Mus musculus Gins2 (DNA replication complex GINS protein PSF2)

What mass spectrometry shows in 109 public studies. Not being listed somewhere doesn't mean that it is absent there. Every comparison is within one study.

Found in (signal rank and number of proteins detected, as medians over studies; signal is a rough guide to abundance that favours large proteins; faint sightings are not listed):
- pluripotent stem cells — no. 1500 of 7000 (1 study)
- ovary — no. 2400 of 7900 (1 study)
- RAW264.7 cells (Mus musculus with Streptococcus suis) — no. 1500 of 2800 (1 study)
- embryonic stem cells — no. 2100 of 5300 (20 studies, middle half 1700 to 2500)
- retinal progenitor cells — no. 2100 of 4700 (1 study)
- spermatocytes — no. 2700 of 7000 (1 study)
- neocortex — no. 2300 of 5100 (1 study)
- morula — no. 1900 of 3300 (1 study)
- CD8+ T cells — no. 2800 of 6800 (6 studies, 1700 to 3900)
- hepatoma cells — no. 3200 of 8600 (1 study)
- mammary xenograft tumor (Homo sapiens with Mus musculus) — no. 3200 of 8100 (1 study)
- MH22a cells — no. 2800 of 6300 (1 study)
- full-grown oocytes — no. 2300 of 4200 (1 study)
- N9 microglia — no. 2800 of 6300 (1 study)
- round spermatids — no. 3000 of 7000 (1 study)
- CD4+ T cells — no. 2800 of 6100 (3 studies, 2600 to 4700)
- E0771 cells — no. 2800 of 6000 (1 study)
- Hoxb8 progenitor cells — no. 2500 of 4800 (1 study)
- blood progenitor cells — no. 3400 of 8300 (1 study)
- spermatogonia — no. 3200 of 7300 (1 study)
- mini-oocytes — no. 2900 of 6000 (1 study)
- GT1-7 cells — no. 2300 of 3700 (1 study)
- embryo — no. 2800 of 5700 (1 study)
- NSC-34 cells — no. 3000 of 6300 (1 study)
- small cell lung cancer cells — no. 2900 of 5700 (1 study)
- BV-2 cells — no. 3000 of 6200 (3 studies, 2200 to 4700)
- gastruloids — no. 2700 of 5000 (1 study)
- T cells — no. 3500 of 7400 (1 study)
- fibroblasts — no. 2800 of 4800 (1 study)
- preCFU-E bone marrow progenitors — no. 2700 of 4400 (1 study)
- bone marrow — no. 3600 of 7600 (2 studies, 3300 to 3900)
- head — no. 3100 of 5800 (1 study)
- bone marrow pro/pre-B cells — no. 2700 of 4200 (1 study)
- mast cells — no. 3400 of 6600 (1 study)
- spleen — no. 3700 of 7500 (3 studies, 2400 to 4600)
- Neuro-2a cells — no. 3700 of 7200 (2 studies, 3400 to 4100)
- thymus — no. 3900 of 7900 (2 studies, 3500 to 4300)
- preMegE bone marrow progenitors — no. 2900 of 4200 (1 study)
- MutuDC cells — no. 3600 of 6400 (1 study)
- somites — no. 3900 of 7500 (1 study)
- IMG microglial cells — no. 4100 of 8100 (1 study)
- pelvis — no. 3600 of 6100 (1 study)
- Ba/F3 cells — no. 3500 of 5700 (1 study)
- ML-1 cells — no. 3900 of 7000 (1 study)
- small intestine — no. 3300 of 5200 (1 study)
- cytotoxic T cells — no. 3700 of 6300 (2 studies, 3200 to 4200)
- CGR8 cells — no. 3600 of 6000 (1 study)
- femur — no. 3700 of 6200 (1 study)
- anterior presomitic mesoderm — no. 4100 of 7500 (1 study)
- neuroblastoma tumor — no. 4300 of 8200 (2 studies, 3600 to 5000)
- embryonic fibroblasts — no. 4000 of 6900 (7 studies, 2700 to 5800)
- Hepa 1-6 cells — no. 3700 of 6100 (2 studies, 2400 to 5100)
- spinal cord stem cell cultures — no. 4200 of 7700 (1 study)
- posterior presomitic mesoderm — no. 4100 of 7400 (1 study)
- bone marrow-derived macrophages — no. 3900 of 6300 (2 studies, 3700 to 4000)
- hematopoietic progenitor cells — no. 4000 of 6600 (1 study)
- forearm bone — no. 4000 of 6400 (1 study)
- mIMCD3 cells — no. 3800 of 5400 (1 study)
- NIH-3T3 cells — no. 4200 of 6800 (2 studies, 3700 to 4700)
- B cells — no. 4500 of 7500 (1 study)
- kidney — no. 4300 of 6800 (1 study)
- cardiac outflow tract — no. 4300 of 6200 (1 study)
- C2C12 cells — no. 4800 of 7200 (1 study)
- muscle stem cells — no. 4800 of 6900 (1 study)
- pancreatic cancer cells — no. 4900 of 7100 (1 study)
- B16-F10 cells — no. 5100 of 7400 (1 study)
- colon — no. 6100 of 9400 (2 studies, 6000 to 6100)
- testis — no. 5900 of 8600 (3 studies, 5700 to 6800)

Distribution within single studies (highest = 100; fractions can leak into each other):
- fractions of neural stem cells: cytosol 100, whole 49, nucleus 20

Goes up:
- anti-CD40 + IL-4 (40 h) vs naive [B cells purified from lymph nodes of adult C57BL/6 mice]: 2.3× (n=3)
- anti-IgM (40 h) vs naive [B cells purified from lymph nodes of adult C57BL/6 mice]: 3× (n=3)
- anti-IgM + anti-CD40 (40 h) vs naive [B cells purified from lymph nodes of adult C57BL/6 mice]: 3.3× (n=3)
- anti-IgM + anti-CD40 + IL-4 (40 h) vs naive [B cells purified from lymph nodes of adult C57BL/6 mice]: 3.5× (n=3)
- anti-IgM + IL-4 (40 h) vs naive [B cells purified from lymph nodes of adult C57BL/6 mice]: 3.5× (n=3)
- CD3/CD28 stimulation for 48 h vs not stimulated, Foxk1 knockout [CD8+ T cells from wild-type mice]: quantified only in KO 48 h (n=4)
- Clpp knockout vs control, both with non-targeting siRNA [immortalized mouse embryonic fibroblasts]: quantified only in CLPP KO (n=3)
- wild-type Citrobacter rodentium infection vs uninfected [intestinal epithelial cells isolated from the colon of mice]: 1.7× (n=2)

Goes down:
- Myc knockout vs control [splenic follicular B cells from mice, sorted and activated in culture with anti-IgM and IL-4 for 24 h]: 3.1× (n=3)
- activated vs naive [primary B cells from mouse lymph nodes]: 2.3× (n=3)
- TLR9 ligand added vs none, in wild-type B cells stimulated with anti-IgM and anti-CD40 [splenic CD23+ B cells from mice, purified and stimulated in vitro]: 1.5× (n=4)
- TLR9 ligand added vs none, in Rock1 knockout B cells stimulated with anti-IgM and anti-CD40 [splenic CD23+ B cells from mice, purified and stimulated in vitro]: 1.6× (n=4)
- anti-CD40 (40 h) vs naive [B cells purified from lymph nodes of adult C57BL/6 mice]: 3.4× (n=3)
- Compound 27 Elovl1 inhibitor (5 days) vs vehicle [cytoplasmic fraction of bone marrow cells from INR leukemic mice co-cultured with bone marrow endothelial cells]: 1.7× (n=3)
- Lonp1 siRNA knockdown vs non-targeting siRNA, both in Clpp knockout cells [immortalized mouse embryonic fibroblasts]: quantified only in CLPP KO (n=3)
- IgE, IL-4 and IL-33 vs untreated [cultured primary mouse mast cells]: 1.7× (n=4)
- P0 vs E17 [neocortex lysate of CD-1 mice]: 2.1× (n=3)
- postnatal day 5 vs day 2 [oocytes isolated from mouse ovaries]: 2.1× (n=6)
- IFN-γ and LPS (24 h) vs untreated [mouse RAW264.7 macrophage cell line]: 2× (n=3, technical repeats)
- 4 weeks vs 1 week of age [spleen of C57BL/6J mice]: 1.8× (n=10)
- cholesterol-free vs normal medium, both LPS + IL-4 [splenic B cells from adult C57BL/6J mice]: 12× (n=4)
- Stra8-Cre Rnu11 (U11 snRNA) knockout vs control [testes of postnatal day 14 mice]: 1.7× (n=3)

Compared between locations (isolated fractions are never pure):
- nucleus vs whole cell input [mouse neural stem cells]: 2.4× lower (n=4)
- nucleus vs cytosol [mouse neural stem cells]: 4.9× lower (n=4)

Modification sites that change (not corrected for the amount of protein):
- S182 phosphorylation (Q9D600): EPO vs untreated, wild-type JAK2 [mouse Ba/F3 pro-B cells expressing JAK2]: quantified only in WT untreated (n=4)
- S182 phosphorylation (Q9D600): etoposide (0.5 µM, 4 h) vs untreated [mouse embryonic stem cells grown in SILAC medium]: 13× higher (n=2)
- S182 phosphorylation (Q9D600): 15 Gy irradiation vs no irradiation, PARPi-naive tumours [BRCA1-deficient KB1P mammary tumours of mice]: 9.3× higher (n=12)